**Lcp65Ag3 (FI01403p), Drosophila melanogaster**

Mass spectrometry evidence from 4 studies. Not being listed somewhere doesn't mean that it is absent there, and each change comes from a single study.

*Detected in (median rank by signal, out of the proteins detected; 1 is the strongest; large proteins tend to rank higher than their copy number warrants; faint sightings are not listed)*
  prepupa — #380 of 6900 (1 study)
  female reproductive tract — #490 of 1700 (1 study)
  larva — #1100 of 5100 (2 studies, 800 to 1400)
  whole body — #1400 of 3100 (1 study)

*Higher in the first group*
  adult female Drosophila melanogaster at day 4; Lsp2 RNAi vs lacZ RNAi control: 1.9-fold (n=6)
  whole third instar Drosophila melanogaster larvae; POLγ exonuclease-deficient mtDNA mutator vs tamas wild-type control: 2.8-fold (n=4)